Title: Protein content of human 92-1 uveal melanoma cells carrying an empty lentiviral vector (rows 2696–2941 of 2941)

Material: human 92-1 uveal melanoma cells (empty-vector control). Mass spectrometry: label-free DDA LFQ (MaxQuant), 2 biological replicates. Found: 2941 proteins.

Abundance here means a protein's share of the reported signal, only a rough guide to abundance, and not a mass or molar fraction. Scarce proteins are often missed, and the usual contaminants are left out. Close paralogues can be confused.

- CDK6 (Cyclin-dependent kinase 6) [6.6 ppm]
- RMDN3 (Regulator of microtubule dynamics protein 3) [6.5 ppm]
- SDSL (Serine dehydratase-like) [6.5 ppm]
- PPIH (Peptidyl-prolyl cis-trans isomerase H) [6.5 ppm]
- PIK3CB (Phosphatidylinositol 4,5-bisphosphate 3-kinase catalytic subunit beta isoform) [6.5 ppm]
- TIMM29 (Mitochondrial import inner membrane translocase subunit Tim29) [6.5 ppm]
- NDUFA4 (Cytochrome c oxidase subunit NDUFA4) [6.5 ppm]
- RNF114 (E3 ubiquitin-protein ligase RNF114) [6.5 ppm]
- RTF2 (Replication termination factor 2) [6.4 ppm]
- FRG1 (Protein FRG1) [6.4 ppm]
- URB2 (Unhealthy ribosome biogenesis protein 2 homolog) [6.4 ppm]
- USP19 (Ubiquitin carboxyl-terminal hydrolase 19) [6.4 ppm]
- YJU2 (Splicing factor YJU2) [6.4 ppm]
- INTS2 (Integrator complex subunit 2) [6.4 ppm]
- GLRX5 (Glutaredoxin-related protein 5, mitochondrial) [6.4 ppm]
- FNDC3A (Fibronectin type-III domain-containing protein 3A) [6.3 ppm]
- ZC3H11A (Zinc finger CCCH domain-containing protein 11A) [6.3 ppm]
- DCUN1D5 (DCN1-like protein 5) [6.3 ppm]
- NFKB2 (Nuclear factor NF-kappa-B p100 subunit) [6.3 ppm]
- CTCF (Transcriptional repressor CTCF) [6.3 ppm]
- TIMM9 (Mitochondrial import inner membrane translocase subunit Tim9) [6.2 ppm]
- UCK2 (Uridine-cytidine kinase 2) [6.2 ppm]
- GLB1L (Beta-galactosidase-1-like protein) [6.2 ppm]
- RTN4IP1 (NAD(P)H oxidoreductase RTN4IP1, mitochondrial) [6.2 ppm]
- HDAC6 (Protein deacetylase HDAC6) [6.2 ppm]
- TAF2 (Transcription initiation factor TFIID subunit 2) [6.1 ppm]
- LYST (Lysosomal-trafficking regulator) [6.1 ppm]
- PARVA (Alpha-parvin) [6.1 ppm]
- STX3 (Syntaxin-3) [6.1 ppm]
- PRPF38B (Pre-mRNA-splicing factor 38B) [6 ppm]
- SLC7A2 (Cationic amino acid transporter 2) [6 ppm]
- SENP3 (Sentrin-specific protease 3) [6 ppm]
- SPG7 (Mitochondrial inner membrane m-AAA protease component paraplegin) [6 ppm]
- RNF123 (E3 ubiquitin-protein ligase RNF123) [5.9 ppm]
- NISCH (Nischarin) [5.9 ppm]
- ATG16L1 (Autophagy-related protein 16-1) [5.9 ppm]
- TRIM65 (E3 ubiquitin-protein ligase TRIM65) [5.9 ppm]
- DHX40 (Probable ATP-dependent RNA helicase DHX40) [5.9 ppm]
- TRAFD1 (TRAF-type zinc finger domain-containing protein 1) [5.9 ppm]
- POLR3E (DNA-directed RNA polymerase III subunit RPC5) [5.9 ppm]
- IMP3 (U3 small nucleolar ribonucleoprotein protein IMP3) [5.9 ppm]
- ANKRD50 (Ankyrin repeat domain-containing protein 50) [5.9 ppm]
- FAU (Ubiquitin-like FUBI-ribosomal protein eS30 fusion protein) [5.8 ppm]
- ACADS (Short-chain specific acyl-CoA dehydrogenase, mitochondrial) [5.8 ppm]
- HYCC1 (Hyccin) [5.8 ppm]
- DCTN6 (Dynactin subunit 6) [5.8 ppm]
- BMPR1A (Bone morphogenetic protein receptor type-1A) [5.8 ppm]
- ZMYM3 (Zinc finger MYM-type protein 3) [5.8 ppm]
- STIM1 (Stromal interaction molecule 1) [5.8 ppm]
- MAVS (Mitochondrial antiviral-signaling protein) [5.8 ppm]
- COL1A1 (Collagen alpha-1(I) chain) [5.7 ppm]
- SMN1 (Survival motor neuron protein) [5.7 ppm]
- CYP2U1 (Cytochrome P450 2U1) [5.7 ppm]
- NEURL4 (Neuralized-like protein 4) [5.7 ppm]
- APOO (MICOS complex subunit MIC26) [5.7 ppm]
- COL4A2 (Collagen alpha-2(IV) chain) [5.7 ppm]
- UBL7 (Ubiquitin-like protein 7) [5.6 ppm]
- GIT2 (ARF GTPase-activating protein GIT2) [5.6 ppm]
- TRABD (TraB domain-containing protein) [5.6 ppm]
- SEMA6A (Semaphorin-6A) [5.6 ppm]
- CTDP1 (RNA polymerase II subunit A C-terminal domain phosphatase) [5.6 ppm]
- ZNF622 (Cytoplasmic 60S subunit biogenesis factor ZNF622) [5.6 ppm]
- PPOX (Protoporphyrinogen oxidase) [5.6 ppm]
- MRPL10 (Large ribosomal subunit protein uL10m) [5.5 ppm]
- INTS5 (Integrator complex subunit 5) [5.5 ppm]
- BAZ1A (Bromodomain adjacent to zinc finger domain protein 1A) [5.5 ppm]
- TMF1 (TATA element modulatory factor) [5.5 ppm]
- ADGRE5 (Adhesion G protein-coupled receptor E5) [5.4 ppm]
- AIFM2 (Ferroptosis suppressor protein 1) [5.4 ppm]
- KIAA1217 (Sickle tail protein homolog) [5.4 ppm]
- GEMIN4 (Gem-associated protein 4) [5.4 ppm]
- ENDOD1 (Endonuclease domain-containing 1 protein) [5.3 ppm]
- ECD (Protein ecdysoneless homolog) [5.3 ppm]
- HIVEP2 (Transcription factor HIVEP2) [5.3 ppm]
- PCYOX1L (Prenylcysteine oxidase 1-like) [5.3 ppm]
- XPC (DNA repair protein complementing XP-C cells) [5.3 ppm]
- CRELD1 (protein disulfide-isomerase) [5.3 ppm]
- GTF2E1 (General transcription factor IIE subunit 1) [5.2 ppm]
- CNPY4 (Protein canopy homolog 4) [5.2 ppm]
- MRPL24 (Large ribosomal subunit protein uL24m) [5.1 ppm]
- AP1G2 (AP-1 complex subunit gamma-like 2) [5.1 ppm]
- SLC2A4 (Solute carrier family 2, facilitated glucose transporter member 4) [5.1 ppm]
- TEX2 (Testis-expressed protein 2) [5.1 ppm]
- LHPP (Phospholysine phosphohistidine inorganic pyrophosphate phosphatase) [5.1 ppm]
- TMEM209 (Transmembrane protein 209) [5.1 ppm]
- TM9SF1 (Transmembrane 9 superfamily member 1) [5.1 ppm]
- NCDN (Neurochondrin) [5 ppm]
- GRAMD1A (Protein Aster-A) [5 ppm]
- SMG9 (Nonsense-mediated mRNA decay factor SMG9) [5 ppm]
- MT-ND1 (NADH-ubiquinone oxidoreductase chain 1) [5 ppm]
- RBM28 (RNA-binding protein 28) [5 ppm]
- COMMD9 (COMM domain-containing protein 9) [5 ppm]
- CPPED1 (Serine/threonine-protein phosphatase CPPED1) [5 ppm]
- COPS7A (COP9 signalosome complex subunit 7a) [5 ppm]
- OSBPL3 (Oxysterol-binding protein-related protein 3) [4.9 ppm]
- FBXO30 (F-box only protein 30) [4.9 ppm]
- PELO (Protein pelota homolog) [4.9 ppm]
- SGTB (Small glutamine-rich tetratricopeptide repeat-containing protein beta) [4.8 ppm]
- TFB1M (Dimethyladenosine transferase 1, mitochondrial) [4.8 ppm]
- RPE (Ribulose-phosphate 3-epimerase) [4.8 ppm]
- MSH3 (DNA mismatch repair protein Msh3) [4.8 ppm]
- SCRN3 (Secernin-3) [4.7 ppm]
- HAX1 (HCLS1-associated protein X-1) [4.7 ppm]
- ORC3 (Origin recognition complex subunit 3) [4.7 ppm]
- BRAT1 (Integrator complex assembly factor BRAT1) [4.7 ppm]
- STX8 (Syntaxin-8) [4.7 ppm]
- TMEM97 (Sigma intracellular receptor 2) [4.6 ppm]
- SURF6 (Surfeit locus protein 6) [4.6 ppm]
- ARMC10 (Armadillo repeat-containing protein 10) [4.6 ppm]
- OCA2 (P protein) [4.5 ppm]
- DNAAF10 (Dynein axonemal assembly factor 10) [4.5 ppm]
- OPTN (Optineurin) [4.5 ppm]
- HYPK (Huntingtin-interacting protein K) [4.4 ppm]
- GCSH (Glycine cleavage system H protein, mitochondrial) [4.4 ppm]
- ZNF629 (Zinc finger protein 629) [4.4 ppm]
- DPH5 (Diphthine methyl ester synthase) [4.4 ppm]
- SDR39U1 (Epimerase family protein SDR39U1) [4.4 ppm]
- ABCB7 (Iron-sulfur clusters transporter ABCB7, mitochondrial) [4.4 ppm]
- CUL7 (Cullin-7) [4.3 ppm]
- ZNF787 (Zinc finger protein 787) [4.3 ppm]
- LLGL1 (Lethal(2) giant larvae protein homolog 1) [4.3 ppm]
- PRAF2 (PRA1 family protein 2) [4.2 ppm]
- PDXP (Chronophin) [4.2 ppm]
- SNTB2 (Beta-2-syntrophin) [4.2 ppm]
- MIX23 (Protein MIX23) [4.2 ppm]
- RNASEL (2-5A-dependent ribonuclease) [4.1 ppm]
- CDC123 (Translation initiation factor eIF2 assembly protein) [4.1 ppm]
- INTS9 (Integrator complex subunit 9) [4.1 ppm]
- GLUD2 (Glutamate dehydrogenase 2, mitochondrial) [4.1 ppm]
- GYPC (Glycophorin-C) [4 ppm]
- ABCC4 (ATP-binding cassette sub-family C member 4) [4 ppm]
- USP30 (Ubiquitin carboxyl-terminal hydrolase 30) [4 ppm]
- TXNDC15 (Thioredoxin domain-containing protein 15) [3.9 ppm]
- RAPH1 (Ras-associated and pleckstrin homology domains-containing protein 1) [3.9 ppm]
- NCOR1 (Nuclear receptor corepressor 1) [3.9 ppm]
- ITFG2 (KICSTOR complex protein ITFG2) [3.9 ppm]
- NDUFB8 (NADH dehydrogenase [ubiquinone] 1 beta subcomplex subunit 8, mitochondrial) [3.9 ppm]
- ETV3 (ETS translocation variant 3) [3.8 ppm]
- ORC2 (Origin recognition complex subunit 2) [3.8 ppm]
- ACOX3 (Peroxisomal acyl-coenzyme A oxidase 3) [3.8 ppm]
- ING1 (Inhibitor of growth protein 1) [3.8 ppm]
- RAB3IL1 (Guanine nucleotide exchange factor for Rab-3A) [3.7 ppm]
- CPXM1 (Probable carboxypeptidase X1) [3.7 ppm]
- MAP2K6 (Dual specificity mitogen-activated protein kinase kinase 6) [3.7 ppm]
- RAB8B (Ras-related protein Rab-8B) [3.7 ppm]
- DRAP1 (Dr1-associated corepressor) [3.7 ppm]
- TOM1L1 (TOM1-like protein 1) [3.7 ppm]
- CLN6 (Ceroid-lipofuscinosis neuronal protein 6) [3.7 ppm]
- RPUSD3 (Mitochondrial mRNA pseudouridine synthase RPUSD3) [3.7 ppm]
- VEZF1 (Vascular endothelial zinc finger 1) [3.7 ppm]
- SIPA1 (Signal-induced proliferation-associated protein 1) [3.6 ppm]
- ATN1 (Atrophin-1) [3.5 ppm]
- MAP2K3 (Dual specificity mitogen-activated protein kinase kinase 3) [3.5 ppm]
- ATG9A (Autophagy-related protein 9A) [3.4 ppm]
- CMTM6 (CKLF-like MARVEL transmembrane domain-containing protein 6) [3.4 ppm]
- HMOX1 (Heme oxygenase 1) [3.4 ppm]
- FN3K (Fructosamine-3-kinase) [3.4 ppm]
- TIMM17A (Mitochondrial import inner membrane translocase subunit Tim17-A) [3.4 ppm]
- AIF1L (Allograft inflammatory factor 1-like) [3.4 ppm]
- VPS37C (Vacuolar protein sorting-associated protein 37C) [3.4 ppm]
- RINT1 (RAD50-interacting protein 1) [3.3 ppm]
- NDE1 (Nuclear distribution protein nudE homolog 1) [3.3 ppm]
- RMND5A (E3 ubiquitin-protein transferase RMND5A) [3.2 ppm]
- TPCN2 (Two pore channel protein 2) [3.2 ppm]
- GYG1 (Glycogenin-1) [3.2 ppm]
- MDK (Midkine) [3.2 ppm]
- LRRFIP2 (Leucine-rich repeat flightless-interacting protein 2) [3.1 ppm]
- FKRP (Ribitol 5-phosphate transferase FKRP) [3.1 ppm]
- FOXRED1 (FAD-dependent oxidoreductase domain-containing protein 1) [3.1 ppm]
- AFG2B (ATPase family gene 2 protein homolog B) [3.1 ppm]
- ACAP2 (Arf-GAP with coiled-coil, ANK repeat and PH domain-containing protein 2) [3.1 ppm]
- LNPEP (Leucyl-cystinyl aminopeptidase) [3 ppm]
- PKD2 (Polycystin-2) [3 ppm]
- ABHD17A (Alpha/beta hydrolase domain-containing protein 17A) [2.9 ppm]
- DMAC2 (Distal membrane-arm assembly complex protein 2) [2.9 ppm]
- RNASET2 (Ribonuclease T2) [2.9 ppm]
- KIFAP3 (Kinesin-associated protein 3) [2.9 ppm]
- NENF (Neudesin) [2.8 ppm]
- RRS1 (Ribosome biogenesis regulatory protein homolog) [2.8 ppm]
- MCRS1 (Microspherule protein 1) [2.8 ppm]
- TMUB2 (Transmembrane and ubiquitin-like domain-containing protein 2) [2.8 ppm]
- LPCAT2 (Lysophosphatidylcholine acyltransferase 2) [2.7 ppm]
- PIGA (Phosphatidylinositol N-acetylglucosaminyltransferase subunit A) [2.7 ppm]
- NF1 (Neurofibromin) [2.6 ppm]
- RAF1 (RAF proto-oncogene serine/threonine-protein kinase) [2.6 ppm]
- PUDP (Pseudouridine-5'-phosphatase) [2.6 ppm]
- ADAM15 (Disintegrin and metalloproteinase domain-containing protein 15) [2.6 ppm]
- WTAP (Pre-mRNA-splicing regulator WTAP) [2.6 ppm]
- RABGAP1L (Rab GTPase-activating protein 1-like) [2.6 ppm]
- TUBB1 (Tubulin beta-1 chain) [2.5 ppm]
- SLC44A1 (Choline transporter-like protein 1) [2.5 ppm]
- NFKBIB (NF-kappa-B inhibitor beta) [2.5 ppm]
- CSTF2T (Cleavage stimulation factor subunit 2 tau variant) [2.4 ppm]
- GPD1L (Glycerol-3-phosphate dehydrogenase 1-like protein) [2.4 ppm]
- PTGR2 (Prostaglandin reductase 2) [2.3 ppm]
- MFSD10 (Major facilitator superfamily domain-containing protein 10) [2.2 ppm]
- AP5B1 (AP-5 complex subunit beta-1) [2.2 ppm]
- WDR62 (WD repeat-containing protein 62) [2.2 ppm]
- MMAA (Methylmalonic aciduria type A protein, mitochondrial) [2.2 ppm]
- CIAO2B (Cytosolic iron-sulfur assembly component 2B) [2.2 ppm]
- ATAD2 (ATPase family AAA domain-containing protein 2) [2.1 ppm]
- CAMK2G (Calcium/calmodulin-dependent protein kinase type II subunit gamma) [2.1 ppm]
- ZNF512 (Zinc finger protein 512) [2 ppm]
- ZNG1B/ZNG1A/ZNG1F/… (Zinc-regulated GTPase metalloprotein activator 1B) [2 ppm]
- MTUS1 (Microtubule-associated tumor suppressor 1) [2 ppm]
- MOB1B/MOB1A (MOB kinase activator 1B) [1.9 ppm]
- SH3PXD2A (SH3 and PX domain-containing protein 2A) [1.9 ppm]
- GTF2E2 (Transcription initiation factor IIE subunit beta) [1.9 ppm]
- MTG2 (Mitochondrial ribosome-associated GTPase 2) [1.9 ppm]
- C1QTNF3 (Complement C1q tumor necrosis factor-related protein 3) [1.8 ppm]
- YIPF4 (Protein YIPF4) [1.8 ppm]
- POP7 (Ribonuclease P protein subunit p20) [1.8 ppm]
- TMEM68 (DGAT1/2-independent enzyme synthesizing storage lipids) [1.8 ppm]
- MLIP (Muscular LMNA-interacting protein) [1.8 ppm]
- SLC24A5 (Sodium/potassium/calcium exchanger 5) [1.7 ppm]
- AGAP1 (Arf-GAP with GTPase, ANK repeat and PH domain-containing protein 1) [1.6 ppm]
- CD151 (CD151 antigen) [1.6 ppm]
- SNUPN (Snurportin-1) [1.6 ppm]
- QPCTL (Glutaminyl-peptide cyclotransferase-like protein) [1.6 ppm]
- RARS2 (Probable arginine--tRNA ligase, mitochondrial) [1.6 ppm]
- SNTB1 (Beta-1-syntrophin) [1.5 ppm]
- OVCA2 (Esterase OVCA2) [1.5 ppm]
- MLPH (Melanophilin) [1.5 ppm]
- CAMK1 (Calcium/calmodulin-dependent protein kinase type 1) [1.4 ppm]
- TFAP4 (Transcription factor AP-4) [1.4 ppm]
- CSNK1G2/CSNK1G1/CSNK1G3 (Casein kinase I isoform gamma-2) [1.4 ppm]
- STIM2 (Stromal interaction molecule 2) [1.4 ppm]
- CRBN (Protein cereblon) [1.4 ppm]
- MRPS26 (Small ribosomal subunit protein mS26) [1.3 ppm]
- DNMBP (Dynamin-binding protein) [1.2 ppm]
- LZTS1 (Leucine zipper putative tumor suppressor 1) [1.1 ppm]
- TRIM38 (E3 ubiquitin-protein ligase TRIM38) [1 ppm]
- TUBGCP5 (Gamma-tubulin complex component 5) [0.99 ppm]
- POLR2G (DNA-directed RNA polymerase II subunit RPB7) [0.89 ppm]
- ERCC1 (DNA excision repair protein ERCC-1) [0.81 ppm]
- SLC26A11 (Sodium-independent sulfate anion transporter) [0.8 ppm]
- KDM4B (Lysine-specific demethylase 4B) [0.8 ppm]
- ZFPL1 (Zinc finger protein-like 1) [0.78 ppm]
- SEC61G (Protein transport protein Sec61 subunit gamma) [0.75 ppm]
- HDAC3 (Histone deacetylase 3) [0.71 ppm]
- GGPS1 (Geranylgeranyl pyrophosphate synthase) [0.69 ppm]
- SERINC1 (Serine incorporator 1) [0.63 ppm]
- ZMYND8 (MYND-type zinc finger-containing chromatin reader ZMYND8) [0.57 ppm]
- FUCA1 (Tissue alpha-L-fucosidase) [0.55 ppm]
- CLCN5 (H(+)/Cl(-) exchange transporter 5) [0.53 ppm]
- KLHL11 (Kelch-like protein 11) [0.46 ppm]